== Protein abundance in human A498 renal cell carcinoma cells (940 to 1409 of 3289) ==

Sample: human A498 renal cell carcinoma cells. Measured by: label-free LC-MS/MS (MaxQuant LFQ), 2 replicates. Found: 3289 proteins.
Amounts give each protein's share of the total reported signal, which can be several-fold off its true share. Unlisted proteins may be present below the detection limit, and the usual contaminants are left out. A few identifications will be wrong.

gene_name	protein_name	amount (ppm)	found_in
LGALS3BP	Galectin-3-binding protein	110	2/2
VAMP3	Vesicle-associated membrane protein 3	110	2/2
TMED10	Transmembrane emp24 domain-containing protein 10	110	2/2
ACP1	Low molecular weight phosphotyrosine protein phosphatase	110	2/2
PSMB6	Proteasome subunit beta type-6	110	2/2
PRKCD/PRKCQ	Protein kinase C delta type	110	2/2
CAVIN3	Caveolae-associated protein 3	110	2/2
PRPS1	Ribose-phosphate pyrophosphokinase 1	110	2/2
IMPDH1	Inosine-5'-monophosphate dehydrogenase 1	110	2/2
RHEB	GTP-binding protein Rheb	110	2/2
GSTM3	Glutathione S-transferase Mu 3	110	2/2
PSMB3	Proteasome subunit beta type-3	110	2/2
CHCHD3	MICOS complex subunit MIC19	110	2/2
PLOD3	Multifunctional procollagen lysine hydroxylase and glycosyltransferase LH3	110	2/2
GLOD4	Glyoxalase domain-containing protein 4	110	2/2
RPL26	Large ribosomal subunit protein uL24	110	2/2
DTYMK	Thymidylate kinase	110	2/2
PRRC2C	Protein PRRC2C	110	2/2
UBE2K	Ubiquitin-conjugating enzyme E2 K	110	2/2
SYAP1	Synapse-associated protein 1	110	2/2
CORO1B	Coronin-1B	110	2/2
ADAM10	Disintegrin and metalloproteinase domain-containing protein 10	110	2/2
PEPD	Xaa-Pro dipeptidase	110	2/2
DNAJA2	DnaJ homolog subfamily A member 2	110	2/2
FAM120A/FAM120C/FAM120A2P	Constitutive coactivator of PPAR-gamma-like protein 1	110	2/2
SNX3	Sorting nexin-3	110	2/2
ERP29	Endoplasmic reticulum resident protein 29	110	2/2
DYNLRB1/DYNLRB2	Dynein light chain roadblock-type 1	110	2/2
HNRNPUL2	Heterogeneous nuclear ribonucleoprotein U-like protein 2	110	2/2
UFD1	Ubiquitin recognition factor in ER-associated degradation protein 1	110	2/2
AP1G1	AP-1 complex subunit gamma-1	110	2/2
EIF1	Eukaryotic translation initiation factor 1	110	2/2
AP2M1	AP-2 complex subunit mu	110	2/2
FHL1	Four and a half LIM domains protein 1	110	2/2
BANF1	Barrier-to-autointegration factor	110	2/2
LAMC1	Laminin subunit gamma-1	110	2/2
PFDN2	Prefoldin subunit 2	110	2/2
GLG1	Golgi apparatus protein 1	100	2/2
SEC24C	Protein transport protein Sec24C	100	2/2
VPS26A	Vacuolar protein sorting-associated protein 26A	100	2/2
PON2	Serum paraoxonase/arylesterase 2	100	2/2
GNAI3/GNAO1/GNAT1/…	Guanine nucleotide-binding protein G(i) subunit alpha-3	100	2/2
ELAC2	Zinc phosphodiesterase ELAC protein 2	100	2/2
SPARC	SPARC	100	2/2
CRTAP	Cartilage-associated protein	100	2/2
SULT1A1/SULT1A2	Sulfotransferase 1A1	100	2/2
CARS1	Cysteine--tRNA ligase, cytoplasmic	100	2/2
ACIN1	Apoptotic chromatin condensation inducer in the nucleus	100	2/2
GNAS/GNAL	Guanine nucleotide-binding protein G(s) subunit alpha isoforms short	100	2/2
GET3	ATPase GET3	100	2/2
SLC25A13	Electrogenic aspartate/glutamate antiporter SLC25A13, mitochondrial	100	2/2
BLMH	Bleomycin hydrolase	100	2/2
KTN1/MARF1	Kinectin	100	2/2
SHMT1	Serine hydroxymethyltransferase, cytosolic	100	2/2
CIAPIN1	Anamorsin	100	2/2
ALDH1B1	Aldehyde dehydrogenase X, mitochondrial	100	2/2
NNMT	Nicotinamide N-methyltransferase	100	2/2
COPS3	COP9 signalosome complex subunit 3	100	2/2
MARS1	Methionine--tRNA ligase, cytoplasmic	100	2/2
RALB	Ras-related protein Ral-B	100	2/2
ADAM9	Disintegrin and metalloproteinase domain-containing protein 9	100	2/2
FKBP3	Peptidyl-prolyl cis-trans isomerase FKBP3	100	2/2
HMGA1	High mobility group protein HMG-I/HMG-Y	100	2/2
ATP5F1C	ATP synthase F(1) complex subunit gamma, mitochondrial	100	2/2
UBE2D3	Ubiquitin-conjugating enzyme E2 D3	99	2/2
RAE1	mRNA export factor RAE1	99	2/2
PSMD5	26S proteasome non-ATPase regulatory subunit 5	99	2/2
DCTPP1	dCTP pyrophosphatase 1	99	2/2
PSMB7	Proteasome subunit beta type-7	99	2/2
PFDN5	Prefoldin subunit 5	98	2/2
MET	Hepatocyte growth factor receptor	98	2/2
XRN2	5'-3' exoribonuclease 2	98	2/2
UQCRB	Cytochrome b-c1 complex subunit 7	98	2/2
SMC4	Structural maintenance of chromosomes protein 4	97	2/2
SEPTIN10	Septin-10	97	2/2
EDC4	Enhancer of mRNA-decapping protein 4	97	2/2
HDAC2	Histone deacetylase 2	97	2/2
MLEC	Malectin	97	2/2
TJP2	Tight junction protein 2	97	2/2
BCLAF1	Bcl-2-associated transcription factor 1	97	2/2
UGGT1/UGGT2	UDP-glucose:glycoprotein glucosyltransferase 1	96	2/2
SMARCA5	SWI/SNF-related matrix-associated actin-dependent regulator of chromatin subfamily A member 5	96	2/2
UBE2I	SUMO-conjugating enzyme UBC9	96	2/2
PDCD5	Programmed cell death protein 5	95	2/2
MRPL12	Large ribosomal subunit protein bL12m	95	2/2
PES1	Pescadillo homolog	95	2/2
COPZ1	Coatomer subunit zeta-1	95	2/2
CHMP4B	Charged multivesicular body protein 4b	95	2/2
NUDCD1	NudC domain-containing protein 1	95	2/2
MELTF	Melanotransferrin	95	2/2
MCTS1	Malignant T-cell-amplified sequence 1	94	2/2
DDOST	Dolichyl-diphosphooligosaccharide--protein glycosyltransferase 48 kDa subunit	94	2/2
EHD4	EH domain-containing protein 4	94	2/2
PSMB4	Proteasome subunit beta type-4	94	2/2
RRM1	Ribonucleoside-diphosphate reductase large subunit	94	2/2
BAG6	Large proline-rich protein BAG6	94	2/2
SRP72	Signal recognition particle subunit SRP72	94	2/2
UMPS	Uridine 5'-monophosphate synthase	94	2/2
S100A13	Protein S100-A13	94	2/2
LYPLA1	Acyl-protein thioesterase 1	94	2/2
TECR	Very-long-chain enoyl-CoA reductase	93	2/2
RDX	Radixin	93	2/2
RBM39/RBM23	RNA-binding protein 39	93	2/2
GPD2	Glycerol-3-phosphate dehydrogenase, mitochondrial	93	2/2
NCAPD2	Condensin complex subunit 1	92	2/2
TBL1XR1/TBL1X/TBL1Y	F-box-like/WD repeat-containing protein TBL1XR1	92	2/2
GNG12	Guanine nucleotide-binding protein G(I)/G(S)/G(O) subunit gamma-12	92	2/2
NEFL	Neurofilament light polypeptide	92	2/2
TBC1D2	TBC1 domain family member 2A	92	2/2
SRM	Spermidine synthase	92	2/2
MTDH	Protein LYRIC	92	2/2
CSNK2B	Casein kinase II subunit beta	92	2/2
U2SURP	U2 snRNP-associated SURP motif-containing protein	92	2/2
LAMB1	Laminin subunit beta-1	92	2/2
ATP5PB	ATP synthase peripheral stalk subunit b, mitochondrial	91	2/2
SART3	Spliceosome associated factor 3, U4/U6 recycling protein	91	2/2
HAT1	Histone acetyltransferase type B catalytic subunit	91	2/2
VAPA	Vesicle-associated membrane protein-associated protein A	91	2/2
DNM1L	Dynamin-1-like protein	91	2/2
ATL3	Atlastin-3	91	2/2
GRSF1	G-rich sequence factor 1	91	2/2
PEA15	Astrocytic phosphoprotein PEA-15	90	2/2
TOMM70	Mitochondrial import receptor subunit TOM70	90	2/2
MTA2	Metastasis-associated protein MTA2	90	2/2
P4HA1	Prolyl 4-hydroxylase subunit alpha-1	90	2/2
ACSL1/ACSL5	Long-chain-fatty-acid--CoA ligase 1	90	2/2
HCFC1	Host cell factor 1	90	2/2
ACOT7/ACOT7L	Cytosolic acyl coenzyme A thioester hydrolase	90	2/2
RAB1A	Ras-related protein Rab-1A	90	2/2
ATAD3A/ATAD3C	ATPase family AAA domain-containing protein 3A	89	2/2
TM9SF2	Transmembrane 9 superfamily member 2	89	2/2
PSPC1	Paraspeckle component 1	89	2/2
BBS9	Protein PTHB1	89	1/2
PRKCA/PRKCB/PRKCG	Protein kinase C alpha type	89	2/2
STMN1	Stathmin	88	2/2
PPP2R2A/PPP2R2C/PPP2R2B	Serine/threonine-protein phosphatase 2A 55 kDa regulatory subunit B alpha isoform	88	2/2
SRC/FRK/SRMS/…	Proto-oncogene tyrosine-protein kinase Src	88	2/2
PHPT1	14 kDa phosphohistidine phosphatase	88	2/2
DRG1	Developmentally-regulated GTP-binding protein 1	88	2/2
GDI1	Rab GDP dissociation inhibitor alpha	88	2/2
PSMD9	26S proteasome non-ATPase regulatory subunit 9	87	2/2
MTCH2	Mitochondrial carrier homolog 2	87	2/2
CPSF6	Cleavage and polyadenylation specificity factor subunit 6	87	2/2
PAFAH1B3	Platelet-activating factor acetylhydrolase IB subunit alpha1	87	2/2
TNS3/TNS1	Tensin-3	87	2/2
NOLC1	Nucleolar and coiled-body phosphoprotein 1	87	2/2
CA12	Carbonic anhydrase 12	87	2/2
TWF1	Twinfilin-1	86	2/2
RIC8A/RIC8B	Chaperone Ric-8A	86	2/2
TRMT112	Multifunctional methyltransferase subunit TRM112-like protein	86	2/2
DNAJC7	DnaJ homolog subfamily C member 7	86	2/2
BCCIP	BRCA2 and CDKN1A-interacting protein	86	2/2
ESYT1	Extended synaptotagmin-1	86	2/2
IMPA1	Inositol monophosphatase 1	86	2/2
MSH6	DNA mismatch repair protein Msh6	86	2/2
SERPINB1/SERPINI2	Leukocyte elastase inhibitor	86	2/2
TOMM40	Mitochondrial import receptor subunit TOM40 homolog	85	2/2
CLIC4	Chloride intracellular channel protein 4	85	2/2
MAT2B	Methionine adenosyltransferase 2 subunit beta	85	2/2
SUCLG2	Succinate--CoA ligase [GDP-forming] subunit beta, mitochondrial	85	2/2
EIF3J	Eukaryotic translation initiation factor 3 subunit J	85	2/2
SGTA	Small glutamine-rich tetratricopeptide repeat-containing protein alpha	84	2/2
PNPT1	Polyribonucleotide nucleotidyltransferase 1, mitochondrial	84	2/2
APLP2	Amyloid beta precursor like protein 2	84	2/2
SNRPA1	U2 small nuclear ribonucleoprotein A'	84	2/2
CHORDC1	Cysteine and histidine-rich domain-containing protein 1	84	2/2
ERP44	Endoplasmic reticulum resident protein 44	84	2/2
CFL2	Cofilin-2	84	2/2
RAB10	Ras-related protein Rab-10	83	2/2
WDR43	WD repeat-containing protein 43	83	2/2
NAA50	N-alpha-acetyltransferase 50	83	2/2
TNPO3	Transportin-3	83	2/2
GALNT2	Polypeptide N-acetylgalactosaminyltransferase 2	83	2/2
TXLNA	Alpha-taxilin	83	2/2
APMAP	Adipocyte plasma membrane-associated protein	83	2/2
ECI1	Enoyl-CoA delta isomerase 1, mitochondrial	83	2/2
C3	Complement C3	83	2/2
SUGT1	Protein SGT1 homolog	82	2/2
TPD52	Tumor protein D52	82	2/2
NRP2	Neuropilin-2	82	2/2
TAX1BP1	Tax1-binding protein 1	82	2/2
TAX1BP3	Tax1-binding protein 3	82	2/2
NOMO2/NOMO3	BOS complex subunit NOMO2	82	2/2
ADRM1	Proteasomal ubiquitin receptor ADRM1	82	2/2
NPC1	NPC intracellular cholesterol transporter 1	82	2/2
ZNF207	BUB3-interacting and GLEBS motif-containing protein ZNF207	82	2/2
RRAD/REM1/REM2	GTP-binding protein RAD	81	2/2
CDH2/CDH4	Cadherin-2	81	2/2
STUB1	E3 ubiquitin-protein ligase CHIP	81	2/2
ADK	Adenosine kinase	81	2/2
ALDOC	Fructose-bisphosphate aldolase C	81	2/2
ME1	NADP-dependent malic enzyme	81	2/2
TMED9	Transmembrane emp24 domain-containing protein 9	81	2/2
GTPBP4	GTP-binding protein 4	81	2/2
BZW2	eIF5-mimic protein 1	81	2/2
ARL1	ADP-ribosylation factor-like protein 1	81	2/2
HSD17B4	Peroxisomal multifunctional enzyme type 2	81	2/2
UAP1L1	UDP-N-acetylhexosamine pyrophosphorylase-like protein 1	81	2/2
ADSL	Adenylosuccinate lyase	81	2/2
SMC3	Structural maintenance of chromosomes protein 3	80	2/2
LPP	Lipoma-preferred partner	80	2/2
ANP32E	Acidic leucine-rich nuclear phosphoprotein 32 family member E	80	2/2
PAFAH1B2	Platelet-activating factor acetylhydrolase IB subunit alpha2	80	2/2
DUT	Deoxyuridine 5'-triphosphate nucleotidohydrolase, mitochondrial	80	2/2
STAU1	Double-stranded RNA-binding protein Staufen homolog 1	80	2/2
ACAT2	Acetyl-CoA acetyltransferase, cytosolic	80	2/2
AMPD2	AMP deaminase 2	79	2/2
VCAN	Versican core protein	79	2/2
TJP1	Tight junction protein 1	79	2/2
TK1	Thymidine kinase, cytosolic	79	2/2
TYMS	Thymidylate synthase	79	2/2
FTSJ3	pre-rRNA 2'-O-ribose RNA methyltransferase FTSJ3	79	2/2
XPNPEP1	Xaa-Pro aminopeptidase 1	79	2/2
ERO1A	ERO1-like protein alpha	79	2/2
PRMT5	Protein arginine N-methyltransferase 5	79	2/2
MYO1E/MYO1F	Unconventional myosin-Ie	79	2/2
ATP5F1D	ATP synthase F(1) complex subunit delta, mitochondrial	78	2/2
AHSA1	Activator of 90 kDa heat shock protein ATPase homolog 1	78	2/2
CSNK2A2	Casein kinase II subunit alpha'	78	2/2
ATPAF1	ATP synthase mitochondrial F1 complex assembly factor 1	78	1/2
PARP4	Protein mono-ADP-ribosyltransferase PARP4	78	2/2
TPP2	Tripeptidyl-peptidase 2	78	2/2
HKDC1	Hexokinase HKDC1	78	2/2
SF1	Splicing factor 1	77	2/2
COX6B1	Cytochrome c oxidase subunit 6B1	77	2/2
YKT6	Synaptobrevin homolog YKT6	77	2/2
SMAP	Small acidic protein	77	2/2
TBL3	Transducin beta-like protein 3	77	2/2
SRP9	Signal recognition particle 9 kDa protein	77	2/2
PGRMC2	Membrane-associated progesterone receptor component 2	77	2/2
CLUH	Clustered mitochondria protein homolog	77	2/2
PDXDC1/PDXDC2P	Pyridoxal-dependent decarboxylase domain-containing protein 1	77	2/2
SERPINB6	Serpin B6	77	2/2
BPNT1	3'(2'),5'-bisphosphate nucleotidase 1	77	2/2
TWF2	Twinfilin-2	77	2/2
TTLL12	Tubulin--tyrosine ligase-like protein 12	77	2/2
CUL1	Cullin-1	77	2/2
JAK1	Tyrosine-protein kinase JAK1	77	2/2
RTRAF	RNA transcription, translation and transport factor protein	76	2/2
MYG1	MYG1 exonuclease	76	2/2
FKBP10	Peptidyl-prolyl cis-trans isomerase FKBP10	76	2/2
DSG2	Desmoglein-2	76	2/2
SAFB	Scaffold attachment factor B1	76	2/2
UCHL5	Ubiquitin carboxyl-terminal hydrolase isozyme L5	76	2/2
BASP1	Brain acid soluble protein 1	75	2/2
CDCP1	CUB domain-containing protein 1	75	2/2
EDF1	Endothelial differentiation-related factor 1	75	2/2
VPS29	Vacuolar protein sorting-associated protein 29	75	2/2
PLXNB2/PLXNC1	Plexin-B2	75	2/2
CRK	Adapter molecule crk	75	2/2
EEA1	Early endosome antigen 1	75	2/2
APEH	Acylamino-acid-releasing enzyme	75	2/2
DLST	Dihydrolipoyllysine-residue succinyltransferase component of 2-oxoglutarate dehydrogenase complex, mitochondrial	75	2/2
FDXR	NADPH:adrenodoxin oxidoreductase, mitochondrial	75	2/2
SEC23A	Protein transport protein Sec23A	75	2/2
COPS4	COP9 signalosome complex subunit 4	75	2/2
SEC23IP	SEC23-interacting protein	75	2/2
SNX2	Sorting nexin-2	75	2/2
EBP	3-beta-hydroxysteroid-Delta(8),Delta(7)-isomerase	74	2/2
SNRNP40	U5 small nuclear ribonucleoprotein 40 kDa protein	74	2/2
CRABP2/CRABP1	Cellular retinoic acid-binding protein 2	74	2/2
FLII	Protein flightless-1 homolog	74	2/2
RPA1	Replication protein A 70 kDa DNA-binding subunit	74	2/2
PAIP1	Polyadenylate-binding protein-interacting protein 1	74	2/2
SLC16A3	Monocarboxylate transporter 4	74	2/2
RRM2	Ribonucleoside-diphosphate reductase subunit M2	74	2/2
USP7	Ubiquitin carboxyl-terminal hydrolase 7	74	2/2
SPR	Sepiapterin reductase	74	2/2
HNRNPH2	Heterogeneous nuclear ribonucleoprotein H2	74	2/2
BAG2	BAG family molecular chaperone regulator 2	73	2/2
BZW1	eIF5-mimic protein 2	73	2/2
CTSB	Cathepsin B	73	2/2
PPIH	Peptidyl-prolyl cis-trans isomerase H	73	2/2
SNRPC	U1 small nuclear ribonucleoprotein C	73	2/2
RAI14	Ankycorbin	73	2/2
PLOD1	Procollagen-lysine,2-oxoglutarate 5-dioxygenase 1	73	2/2
RPL22L1	Ribosomal protein eL22-like	73	2/2
FEN1	Flap endonuclease 1	73	2/2
HK2/HK3	Hexokinase-2	73	2/2
SLC25A11	Mitochondrial 2-oxoglutarate/malate carrier protein	73	2/2
CYC1	Cytochrome c1, heme protein, mitochondrial	73	2/2
SF3B6	Splicing factor 3B subunit 6	73	2/2
RNPS1	RNA-binding protein with serine-rich domain 1	73	2/2
MSH2	DNA mismatch repair protein Msh2	73	2/2
COPS2	COP9 signalosome complex subunit 2	73	2/2
ISOC2	Isochorismatase domain-containing protein 2	73	2/2
ARL8B	ADP-ribosylation factor-like protein 8B	73	2/2
SUMO1	Small ubiquitin-related modifier 1	72	2/2
HSD17B12	Very-long-chain 3-oxoacyl-CoA reductase	72	2/2
SRP68	Signal recognition particle subunit SRP68	72	2/2
PHF5A	PHD finger-like domain-containing protein 5A	72	2/2
PTPN1	Tyrosine-protein phosphatase non-receptor type 1	72	2/2
ABCF1	ATP-binding cassette sub-family F member 1	72	2/2
IDE	Insulin-degrading enzyme	72	2/2
PBK	Lymphokine-activated killer T-cell-originated protein kinase	72	2/2
TAF15	TATA-binding protein-associated factor 2N	72	2/2
CD81	CD81 antigen	71	2/2
DIAPH1	Protein diaphanous homolog 1	71	2/2
BOP1	Ribosome biogenesis protein BOP1	71	2/2
NDUFAB1	Acyl carrier protein, mitochondrial	71	2/2
YTHDF3	YTH domain-containing family protein 3	71	2/2
SUPT5H	Transcription elongation factor SPT5	71	2/2
TARDBP	TAR DNA-binding protein 43	71	2/2
IPO9	Importin-9	71	2/2
TBL2	Transducin beta-like protein 2	71	2/2
APOL2	Apolipoprotein L2	71	2/2
UQCRH	Cytochrome b-c1 complex subunit 6, mitochondrial	71	2/2
ATP6V1C1	V-type proton ATPase subunit C 1	70	2/2
CIAO1	Probable cytosolic iron-sulfur protein assembly protein CIAO1	70	2/2
CRIM1	Cysteine-rich motor neuron 1 protein	70	2/2
SFXN1	Sideroflexin-1	70	2/2
CYP4F11/CYP4F3/CYP4F2/…	Cytochrome P450 4F11	69	2/2
RBM4	RNA-binding protein 4	69	2/2
SRSF11	Serine/arginine-rich splicing factor 11	69	2/2
THOP1	Thimet oligopeptidase	69	2/2
DEK	Protein DEK	69	2/2
DNPEP	Aspartyl aminopeptidase	69	2/2
ECPAS	Proteasome adapter and scaffold protein ECM29	69	2/2
GNA13	Guanine nucleotide-binding protein subunit alpha-13	69	2/2
PDAP1	28 kDa heat- and acid-stable phosphoprotein	69	2/2
UBAP2	Ubiquitin-associated protein 2	69	2/2
MAGOHB	Protein mago nashi homolog 2	68	2/2
PMPCA	Mitochondrial-processing peptidase subunit alpha	68	2/2
M6PR	Cation-dependent mannose-6-phosphate receptor	68	2/2
WDR12	Ribosome biogenesis protein WDR12	68	2/2
LRRC47	Leucine-rich repeat-containing protein 47	68	2/2
MGLL	Monoglyceride lipase	68	2/2
PYGL	Glycogen phosphorylase, liver form	68	2/2
GPS1	COP9 signalosome complex subunit 1	68	2/2
SRSF9	Serine/arginine-rich splicing factor 9	67	2/2
QDPR	Dihydropteridine reductase	67	2/2
FAM3C	Protein FAM3C	67	2/2
PDHB	Pyruvate dehydrogenase E1 component subunit beta, mitochondrial	67	2/2
DPP3	Dipeptidyl peptidase 3	66	2/2
GRN	Progranulin	66	2/2
CUL4B	Cullin-4B	66	2/2
PALM2AKAP2	PALM2-AKAP2 fusion protein	66	2/2
MAGED2/TRO	Melanoma-associated antigen D2	66	2/2
NMI	N-myc-interactor	66	2/2
NRDC	Nardilysin	66	2/2
GLRX	Glutaredoxin-1	66	2/2
AP3B1/AP3B2	AP-3 complex subunit beta-1	66	2/2
LARP1/LARP1B	La-related protein 1	65	2/2
RBM25	RNA-binding protein 25	65	2/2
PFDN6	Prefoldin subunit 6	65	2/2
P3H1	Prolyl 3-hydroxylase 1	65	2/2
SPTLC1	Serine palmitoyltransferase 1	65	2/2
NUP214	Nuclear pore complex protein Nup214	65	2/2
NENF	Neudesin	65	2/2
BID	BH3-interacting domain death agonist	64	2/2
PMM2	Phosphomannomutase 2	64	2/2
JUP	Junction plakoglobin	64	2/2
DUSP3	Dual specificity protein phosphatase 3	64	2/2
ATP6V1G1/ATP6V1G2	V-type proton ATPase subunit G 1	64	2/2
RBM12	RNA-binding protein 12	64	2/2
NRP1	Neuropilin-1	64	2/2
SEC24D	Protein transport protein Sec24D	63	2/2
PFKL	ATP-dependent 6-phosphofructokinase, liver type	63	2/2
PYCR2	Pyrroline-5-carboxylate reductase 2	63	2/2
FAM114A1	Protein NOXP20	63	2/2
ATP6V1E1/ATP6V1E2	V-type proton ATPase subunit E 1	63	2/2
SEPTIN8	Septin-8	63	2/2
TOMM22	Mitochondrial import receptor subunit TOM22 homolog	63	2/2
SLC1A5	Neutral amino acid transporter B(0)	63	2/2
MTHFD2	Bifunctional methylenetetrahydrofolate dehydrogenase/cyclohydrolase, mitochondrial	63	2/2
TOMM34	Mitochondrial import receptor subunit TOM34	63	2/2
DCTD	Deoxycytidylate deaminase	63	2/2
NCAPH	Condensin complex subunit 2	63	2/2
SMC1A	Structural maintenance of chromosomes protein 1A	62	2/2
POTEE/POTEF/POTEI/…	POTE ankyrin domain family member E	62	2/2
TNKS1BP1	182 kDa tankyrase-1-binding protein	62	2/2
VAPB	Vesicle-associated membrane protein-associated protein B/C	62	2/2
LRPAP1	Alpha-2-macroglobulin receptor-associated protein	62	2/2
P4HA2	Prolyl 4-hydroxylase subunit alpha-2	62	2/2
POLR2H	DNA-directed RNA polymerases I, II, and III subunit RPABC3	62	2/2
NUFIP2	FMR1-interacting protein NUFIP2	62	2/2
ZFR	Zinc finger RNA-binding protein	62	2/2
UCHL3	Ubiquitin carboxyl-terminal hydrolase isozyme L3	62	2/2
TM9SF3	Transmembrane 9 superfamily member 3	62	2/2
POLR2B	DNA-directed RNA polymerase II subunit RPB2	62	2/2
ILK	Scaffold protein ILK	61	2/2
UBE2H	Ubiquitin-conjugating enzyme E2 H	61	2/2
WDR77	Methylosome protein WDR77	61	2/2
RAB21	Ras-related protein Rab-21	61	2/2
ITPR3/ITPR1	Inositol 1,4,5-trisphosphate-gated calcium channel ITPR3	61	2/2
NIP7	60S ribosome subunit biogenesis protein NIP7 homolog	61	2/2
SSR4	Translocon-associated protein subunit delta	61	2/2
UNC45A	Protein unc-45 homolog A	61	2/2
MBOAT7	Membrane-bound acylglycerophosphatidylinositol O-acyltransferase MBOAT7	61	2/2
PRPF6	Pre-mRNA-processing factor 6	61	2/2
SMU1	WD40 repeat-containing protein SMU1	61	2/2
UBTF	Nucleolar transcription factor 1	60	2/2
GTF2F2	General transcription factor IIF subunit 2	60	2/2
SDF4	45 kDa calcium-binding protein	60	2/2
TSNAX	Translin-associated protein X	60	2/2
IGF2BP3	Insulin-like growth factor 2 mRNA-binding protein 3	60	2/2
ATP1B3	Sodium/potassium-transporting ATPase subunit beta-3	60	2/2
AP1M1	AP-1 complex subunit mu-1	60	2/2
NFKB2	Nuclear factor NF-kappa-B p100 subunit	60	2/2
TSR1	Pre-rRNA-processing protein TSR1 homolog	60	2/2
RRAS2	Ras-related protein R-Ras2	60	2/2
ACTL6A/ACTL6B	Actin-like protein 6A	60	2/2
GBF1	Golgi-specific brefeldin A-resistance guanine nucleotide exchange factor 1	60	2/2
SOAT1	Sterol O-acyltransferase 1	60	2/2
POFUT1	GDP-fucose protein O-fucosyltransferase 1	60	2/2
CLIP1	CAP-Gly domain-containing linker protein 1	60	2/2
NAT10	RNA cytidine acetyltransferase	60	2/2
CHP1	Calcineurin B homologous protein 1	60	2/2
DNMT1	DNA (cytosine-5)-methyltransferase 1	60	2/2
TXNDC12	Thioredoxin domain-containing protein 12	60	2/2
FARSB	Phenylalanine--tRNA ligase beta subunit	60	2/2
NUP98	Nuclear pore complex protein Nup98-Nup96	59	2/2
KLC1	Kinesin light chain 1	59	2/2
UXS1	UDP-glucuronic acid decarboxylase 1	59	2/2
PPP5C	Serine/threonine-protein phosphatase 5	59	2/2
UFM1	Ubiquitin-fold modifier 1	59	2/2
ARF6	ADP-ribosylation factor 6	59	2/2
YES1/FYN/LCK/…	Tyrosine-protein kinase Yes	59	2/2
DDX47	Probable ATP-dependent RNA helicase DDX47	59	2/2
GSTM1/GSTM4	Glutathione S-transferase Mu 1	59	2/2
CLINT1	Clathrin interactor 1	59	2/2
TTC1	Tetratricopeptide repeat protein 1	58	2/2
MBNL1/MBNL3	Muscleblind-like protein 1	58	2/2
ATP2B1/ATP2B3	Plasma membrane calcium-transporting ATPase 1	58	2/2
GALK1	Galactokinase	58	2/2
FAT1	Protocadherin Fat 1	58	2/2
H1-4	Histone H1.4	58	2/2
COPS6	COP9 signalosome complex subunit 6	58	2/2
EBNA1BP2	Probable rRNA-processing protein EBP2	58	2/2
PNN	Pinin	57	2/2
TMEM214	Transmembrane protein 214	57	2/2
ATP5PF	ATP synthase peripheral stalk subunit F6, mitochondrial	57	2/2
OGDH/OGDHL	2-oxoglutarate dehydrogenase complex component E1	57	2/2
DENR	Density-regulated protein	57	2/2
CALCOCO2	Calcium-binding and coiled-coil domain-containing protein 2	57	2/2
SKIC8	Superkiller complex protein 8	57	2/2
CBX1	Chromobox protein homolog 1	57	2/2
NCKAP1/NCKAP1L	Nck-associated protein 1	57	2/2
ACOT9	Acyl-coenzyme A thioesterase 9, mitochondrial	56	2/2
HEATR1	HEAT repeat-containing protein 1	56	2/2
LIMS1/LIMS3/LIMS4	LIM and senescent cell antigen-like-containing domain protein 1	55	2/2
PCYT2	Ethanolamine-phosphate cytidylyltransferase	55	2/2
EIF2AK2	Interferon-induced, double-stranded RNA-activated protein kinase	55	2/2
RRP12	RRP12-like protein	55	2/2
HUWE1	E3 ubiquitin-protein ligase HUWE1	55	2/2
FAM98A	Protein FAM98A	55	2/2
TMX1	Thioredoxin-related transmembrane protein 1	55	2/2
ACADM	Medium-chain specific acyl-CoA dehydrogenase, mitochondrial	55	2/2
PSMB8	Proteasome subunit beta type-8	55	2/2
CARHSP1	Calcium-regulated heat-stable protein 1	55	2/2
HEBP1	Heme-binding protein 1	55	2/2
API5	Apoptosis inhibitor 5	55	2/2
NIT2	Omega-amidase NIT2	55	2/2
TM9SF4	Transmembrane 9 superfamily member 4	55	2/2
ZC3H15	Zinc finger CCCH domain-containing protein 15	54	2/2
CYB5A	Cytochrome b5	54	2/2
NAGK	N-acetyl-D-glucosamine kinase	54	2/2
SNRPA	U1 small nuclear ribonucleoprotein A	54	2/2
CD276	CD276 antigen	54	2/2
SRSF5	Serine/arginine-rich splicing factor 5	54	2/2
TYMP	Thymidine phosphorylase	54	2/2
AP3D1	AP-3 complex subunit delta-1	54	2/2
MOB1A	MOB kinase activator 1A	54	2/2
PRPF4	U4/U6 small nuclear ribonucleoprotein Prp4	53	2/2
DYNLT1	Dynein light chain Tctex-type 1	53	2/2
OCIAD2	OCIA domain-containing protein 2	53	2/2
PRPF40A/PRPF40B	Pre-mRNA-processing factor 40 homolog A	53	2/2
CNP	2',3'-cyclic-nucleotide 3'-phosphodiesterase	53	2/2
RAB3GAP1	Rab3 GTPase-activating protein catalytic subunit	53	2/2
MCU	Calcium uniporter protein, mitochondrial	52	2/2